## Mus musculus Gdi1 (Rab GDP dissociation inhibitor alpha) [P50396] (entries 1 to 252 of 505)

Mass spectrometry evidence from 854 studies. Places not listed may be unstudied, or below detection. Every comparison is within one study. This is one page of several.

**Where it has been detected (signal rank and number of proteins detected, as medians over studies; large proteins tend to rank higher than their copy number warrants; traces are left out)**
• midbrain — #29 of 5100 (1 study)
• corpus callosum — #52 of 5100 (2 studies, 42 to 62)
• cortical neurons (Mus musculus with West Nile virus) — #63 of 4800 (1 study)
• olfactory bulb — #56 of 3600 (3 studies, 18 to 230)
• cortico-hippocampal neurons — #60 of 3800 (1 study)
• suprachiasmatic nucleus — #44 of 1500 (1 study)
• hippocampal CA pyramidal cell layer — #78 of 3800 (1 study)
• dentate gyrus granule cell layer — #78 of 3700 (1 study)
• hippocampal slice culture — #54 of 1800 (1 study)
• neural retina — #100 of 6200 (2 studies, 100 to 110)
• medial forebrain bundle — #51 of 1500 (1 study)
• cortex — #67 of 2500 (5 studies, 45 to 100)
• cortical neurons — #93 of 4900 (9 studies, middle half 65 to 110)
• thalamus — #96 of 5200 (2 studies, 74 to 120)
• hippocampus — #86 of 4100 (49 studies, middle half 63 to 130)
• dentate gyrus — #94 of 4700 (1 study)
• ventral tegmental area — #79 of 3200 (1 study)
• ventral mesencephalon — #55 of 1500 (1 study)
• striatum — #100 of 4700 (11 studies, middle half 69 to 150)
• cerebral cortex — #100 of 4400 (16 studies, middle half 65 to 160)
• hypothalamus — #90 of 3600 (8 studies, middle half 75 to 100)
• brain — #100 of 4400 (46 studies, middle half 70 to 140)
• motor cortex — #72 of 2100 (1 study)
• pancreatic beta cells — #82 of 2700 (2 studies, 80 to 85)
• medial prefrontal cortex — #80 of 2400 (1 study)
• brainstem — #120 of 5000 (2 studies, 100 to 130)
• peripheral nerve — #89 of 2900 (1 study)
• caudate putamen — #64 of 1500 (1 study)
• nucleus accumbens — #72 of 1700 (4 studies, 48 to 92)
• embryo head — #150 of 7400 (1 study)
• primary neurons — #130 of 5000 (2 studies, 100 to 150)
• cortical cultures (Mus musculus with Human alphaherpesvirus 1) — #120 of 4100 (1 study)
• mixed forebrain culture — #110 of 3300 (1 study)
• forebrain excitatory neurons — #130 of 4700 (1 study)
• hippocampal neurons — #170 of 7300 (2 studies, 87 to 250)
• Purkinje cells — #100 of 2600 (1 study)
• cerebellum — #120 of 3500 (12 studies, middle half 96 to 180)
• cultured hippocampal neurons — #130 of 4400 (1 study)
• frontal cortex — #130 of 4200 (3 studies, 100 to 240)
• retina — #110 of 3000 (16 studies, middle half 93 to 180)
• glomeruli — #200 of 9700 (1 study)
• embryonic cerebral cortex — #160 of 6200 (2 studies, 58 to 260)
• sciatic nerve — #120 of 3300 (3 studies, 100 to 240)
• spinal cord — #130 of 3300 (6 studies, 80 to 160)
• NSC-34 cells — #180 of 6300 (1 study)
• prefrontal cortex — #180 of 5600 (4 studies, 51 to 330)
• brain interstitial fluid — #56 of 510 (1 study)
• nucleus pulposus — #170 of 4300 (1 study)
• forebrain — #240 of 4700 (2 studies, 65 to 410)
• mini-oocytes — #270 of 6000 (1 study)
• pancreatic islets — #270 of 5500 (7 studies, 140 to 370)
• inhibitory forebrain neurons — #230 of 3800 (1 study)
• cone photoreceptors — #150 of 1100 (1 study)
• cortical astrocytes — #290 of 3900 (2 studies, 160 to 430)
• GT1-7 cells — #300 of 3700 (1 study)
• reticulocytes — #230 of 2000 (1 study)
• calvarial osteoblasts — #370 of 4800 (1 study)
• liver endothelial cells — #340 of 4100 (1 study)
• lung fibroblasts — #460 of 7100 (1 study)
• podocytes — #420 of 5500 (2 studies, 280 to 570)
• circle of Willis — #370 of 4000 (1 study)
• liver sinusoidal endothelial cells — #470 of 6500 (1 study)
• cortical cultures — #300 of 2700 (2 studies, 130 to 480)
• lung neutrophils — #370 of 4000 (2 studies, 330 to 420)
• neuroblastoma tumor — #540 of 8200 (2 studies, 420 to 670)
• thoracic aorta — #400 of 4400 (2 studies, 330 to 460)
• colon (Mus musculus with Citrobacter rodentium) — #420 of 4700 (1 study)
• MIN6 cells — #460 of 5600 (2 studies, 380 to 540)
• lung — #480 of 5000 (21 studies, middle half 360 to 740)
• peritoneal mast cells — #470 of 4700 (1 study)
• subcutaneous white adipose tissue — #540 of 5900 (2 studies, 470 to 600)
• neocortex — #500 of 5100 (1 study)
• gonadal adipose tissue — #570 of 6400 (1 study)
• lens fiber cells — #340 of 2300 (1 study)
• astrocytes — #590 of 6800 (2 studies, 420 to 770)
• somatosensory cortex — #110 of 250 (1 study)
• subcutaneous adipose tissue — #580 of 6200 (2 studies, 330 to 820)
• large intestine — #630 of 7300 (1 study)
• aortic root — #360 of 2400 (1 study)
• brain endothelial cells — #450 of 3700 (6 studies, 180 to 1100)
• cortical GFP-negative cells — #470 of 3900 (2 studies, 420 to 510)
• rod photoreceptors — #250 of 1100 (1 study)
• rectus femoris muscle — #390 of 2700 (1 study)
• bEnd.3 cells — #560 of 5300 (2 studies, 450 to 680)
• kidney glomerulus — #740 of 8800 (1 study)
• spinal cord stem cell cultures — #550 of 4900 (1 study)
• iKras PDAC cells — #570 of 5100 (1 study)
• granulosa cells — #460 of 3200 (1 study)
• pericytes — #580 of 5000 (1 study)
• adipose tissue — #680 of 6500 (1 study)
• aorta — #450 of 2800 (6 studies, 280 to 900)
• tenocytes — #680 of 6200 (1 study)
• stomach — #760 of 7700 (3 studies, 520 to 1000)
• naive CD4+ T cells — #510 of 3500 (4 studies, 180 to 960)
• glomerular endothelial cells — #560 of 4000 (1 study)
• lung tumor — #640 of 5000 (2 studies, 300 to 980)
• activated CD4+ T cells — #620 of 4600 (2 studies, 490 to 740)
• C2C12 cells — #730 of 6100 (2 studies, 650 to 810)
• visceral adipose tissue — #750 of 6300 (2 studies, 410 to 1100)
• cochlea — #340 of 1300 (1 study)
• superior mesenteric artery — #480 of 2400 (1 study)
• thymus — #870 of 7800 (3 studies, 820 to 1200)
• E0771 cells — #770 of 6000 (1 study)
• right atrium — #730 of 5500 (2 studies, 680 to 790)
• Neuro-2a cells — #830 of 6900 (3 studies, 590 to 2200)
• mesangial cells — #600 of 3500 (1 study)
• C2C12 myoblasts — #420 of 1700 (1 study)
• pancreatic cancer organoids — #730 of 5100 (1 study)
• hepatoma cells — #980 of 8600 (1 study)
• epididymal white adipose tissue — #730 of 4600 (4 studies, 530 to 1400)
• cortical thymic epithelial cells — #580 of 2900 (1 study)
• right ventricle — #740 of 4800 (4 studies, 570 to 860)
• hepatocellular carcinoma tumor — #360 of 1100 (1 study)
• spleen — #860 of 6300 (12 studies, middle half 710 to 1400)
• left atrium — #790 of 5300 (2 studies, 730 to 840)
• B16 cells — #820 of 5600 (1 study)
• NCU10K cells — #660 of 3600 (1 study)
• hematopoietic progenitor cells — #900 of 6600 (1 study)
• reprogrammed hepatocytes — #690 of 3800 (1 study)
• heart infarct border zone — #610 of 2900 (1 study)
• cerebrospinal fluid — #370 of 1100 (7 studies, 280 to 450)
• activated splenocytes — #820 of 5000 (1 study)
• brown adipose tissue — #630 of 3000 (10 studies, middle half 570 to 730)
• hippocampal graft (Homo sapiens with Mus musculus) — #1000 of 7600 (1 study)
• microglia — #870 of 5600 (10 studies, middle half 710 to 1200)
• cancer-associated fibroblasts — #870 of 5500 (1 study)
• spermatocytes — #980 of 7000 (1 study)
• jejunum — #880 of 5400 (3 studies, 660 to 1100)
• cardiac outflow tract — #940 of 6200 (1 study)
• muscle stem cells — #920 of 5900 (2 studies, 740 to 1100)
• blood myeloid cells — #940 of 6000 (1 study)
• saliva — #640 of 2700 (1 study)
• embryonic fibroblasts — #860 of 5000 (23 studies, middle half 640 to 1200)
• alveolar type 2 cells — #760 of 3700 (1 study)
• tear fluid — #450 of 1300 (2 studies, 290 to 610)
• kidney — #900 of 5100 (25 studies, middle half 800 to 1100)
• spinal cord neural stem cells — #920 of 5400 (1 study)
• TtT/GF cells — #560 of 2000 (1 study)
• left ventricle — #870 of 4700 (6 studies, 590 to 990)
• bone marrow neutrophils — #810 of 4000 (3 studies, 570 to 970)
• cultured microglia — #1100 of 7000 (1 study)
• aortic arch — #560 of 1900 (2 studies, 270 to 860)
• glomerulus — #840 of 4200 (5 studies, 660 to 1900)
• Th2 cells — #1100 of 7200 (2 studies)
• fibroblasts — #1100 of 6400 (2 studies, 810 to 1300)
• spleen T cells — #770 of 3300 (1 study)
• small mesenteric artery — #440 of 1100 (1 study)
• B16-F10 cells — #1200 of 7400 (1 study)
• small cell lung cancer cells — #1000 of 5700 (1 study)
• germinal vesicle oocytes — #850 of 3800 (2 studies, 660 to 1000)
• synovial fluid — #610 of 2000 (1 study)
• prostate — #770 of 3100 (2 studies, 720 to 820)
• cardiomyocytes — #870 of 3900 (2 studies, 820 to 930)
• cecum — #920 of 4200 (1 study)
• heart left ventricle — #750 of 2900 (7 studies, 510 to 1700)
• heart — #820 of 3400 (34 studies, middle half 600 to 1100)
• tail tendon — #690 of 2300 (1 study)
• kidney (Mus musculus with Mouse kidney parvovirus) — #660 of 2100 (1 study)
• small intestine — #1100 of 6000 (2 studies, 910 to 1300)
• peritoneal exudate cells — #1000 of 4700 (1 study)
• ovary — #1200 of 6900 (2 studies, 1200 to 1300)
• seminal vesicle — #350 of 560 (1 study)
• skeletal muscle — #840 of 3200 (15 studies, middle half 670 to 880)
• diaphragm — #1200 of 6100 (1 study)
• Hoxb8-derived macrophages — #1100 of 5100 (2 studies, 980 to 1200)
• hepatocytes — #1100 of 4900 (4 studies, 820 to 3800)
• muscle — #700 of 2200 (2 studies, 490 to 910)
• skin fibroblasts — #1100 of 5400 (1 study)
• neural progenitor cells — #1000 of 4600 (2 studies, 250 to 1800)
• gastrocnemius muscle — #730 of 2300 (6 studies, 310 to 880)
• full-grown oocytes — #860 of 3200 (2 studies, 800 to 920)
• ML-1 cells — #1300 of 7000 (1 study)
• gonadal white adipocytes — #1300 of 7600 (1 study)
• CLU177 cells — #990 of 4100 (1 study)
• spleen B cells — #1200 of 5900 (2 studies, 1100 to 1300)
• Hepa 1-6 cells — #1200 of 6100 (2 studies, 850 to 1600)
• neural stem cells — #930 of 3600 (4 studies, 380 to 1800)
• bone marrow — #1200 of 6200 (3 studies, 730 to 1600)
• lymph node fibroblastic reticular cells — #830 of 2800 (1 study)
• middle cerebral artery — #520 of 1100 (1 study)
• 3T3-L1 adipocytes — #860 of 3000 (1 study)
• CGR8 cells — #1200 of 6000 (1 study)
• somites — #1400 of 7500 (1 study)
• splenic red pulp macrophages — #1300 of 6400 (1 study)
• spinal cord macrophages — #1500 of 8400 (1 study)
• lung adenocarcinoma cells — #1200 of 5500 (1 study)
• natural killer cells — #1100 of 4600 (2 studies, 820 to 1400)
• skin — #840 of 2600 (4 studies, 360 to 1400)
• anterior presomitic mesoderm — #1400 of 7500 (1 study)
• muscle-tendon junction — #960 of 3400 (1 study)
• colon — #960 of 3400 (11 studies, middle half 700 to 1200)
• peritoneal macrophages — #1400 of 6800 (1 study)
• LLC cells — #1200 of 5500 (1 study)
• submandibular gland — #1100 of 3900 (1 study)
• posterior presomitic mesoderm — #1500 of 7400 (1 study)
• liver — #1200 of 4600 (82 studies, middle half 970 to 1500)
• lung endothelial cells — #520 of 900 (1 study)
• forepaw — #1000 of 3500 (1 study)
• tendon — #950 of 3000 (2 studies, 810 to 1100)
• activated B cells — #1500 of 7800 (2 studies, 1000 to 2000)
• kidney cortex — #730 of 1700 (2 studies, 610 to 850)
• blood plasma — #720 of 1700 (2 studies, 590 to 860)
• pancreatic cancer cells — #1500 of 7100 (1 study)
• 2-cell embryo — #850 of 2200 (1 study)
• gastruloids — #1300 of 5000 (1 study)
• CD8+ T cells — #1500 of 6700 (11 studies, middle half 1000 to 2200)
• distal colon — #1400 of 6000 (1 study)
• quadriceps muscle — #1000 of 3100 (3 studies, 530 to 1200)
• mIMCD-3 cells — #1300 of 5100 (2 studies, 1200 to 1400)
• kidney abscess (Mus musculus with Staphylococcus aureus) — #840 of 2100 (1 study)
• ileum — #1400 of 6100 (1 study)
• skeletal muscle endothelial cells — #530 of 810 (1 study)
• soleus muscle — #970 of 2700 (7 studies, 420 to 1100)
• cortical projection neurons — #700 of 1400 (1 study)
• head — #1400 of 5800 (1 study)
• B cells — #1500 of 6000 (3 studies, 910 to 2200)
• oocytes — #990 of 2800 (6 studies, 170 to 1400)
• NIH-3T3 cells — #1300 of 4600 (8 studies, middle half 1100 to 1500)
• MEF cells — #1400 of 5100 (1 study)
• splenic CD4+ T cells — #780 of 1700 (1 study)
• proximal colon — #1500 of 5900 (1 study)
• osteoclasts — #1100 of 3400 (1 study)
• retinal progenitor cells — #1300 of 4700 (1 study)
• sublingual gland — #1200 of 3900 (1 study)
• oocytes and preimplantation embryos — #1000 of 2600 (1 study)
• Paneth cells (Mus musculus with Salmonella enterica) — #1300 of 4600 (1 study)
• BV-2 cells — #1500 of 6000 (5 studies, 1100 to 2400)
• pancreatic epithelial cells — #1400 of 5400 (1 study)
• pre-B cells — #1100 of 3000 (2 studies, 570 to 1600)
• calvaria — #1300 of 4600 (1 study)
• Paneth cells — #1300 of 4600 (1 study)
• KPK cells — #1200 of 3700 (1 study)
• urine — #890 of 2000 (1 study)
• C2C12 myotubes — #1200 of 3700 (4 studies, 720 to 3500)
• gonadal white adipose tissue — #650 of 1000 (1 study)
• back skin — #1200 of 3600 (1 study)
• cornea — #680 of 1100 (1 study)
• preosteoclasts — #1500 of 5600 (1 study)
• pancreas — #1400 of 4800 (4 studies, 590 to 2000)
• abscess interface (Mus musculus with Staphylococcus aureus) — #960 of 2200 (1 study)
• tibialis anterior muscle — #910 of 2000 (3 studies, 590 to 980)
• γδT17 cells — #1600 of 6100 (1 study)
• CT26 cells — #980 of 2100 (1 study)
• primary hepatocytes — #1500 of 4900 (2 studies)
• hematopoietic stem cells — #1500 of 5100 (2 studies, 920 to 2100)
• sperm — #1400 of 4200 (3 studies, 1100 to 1700)
• intestine — #1700 of 6000 (4 studies, 580 to 2200)
• marginal zone B cells — #1500 of 4900 (1 study)
• splenic marginal zone B cells — #1500 of 4900 (1 study)
• femur — #1300 of 3700 (2 studies, 550 to 2100)
• primary myoblasts — #1600 of 5000 (2 studies, 1300 to 1800)
• 1-cell embryo — #980 of 2000 (2 studies, 940 to 1000)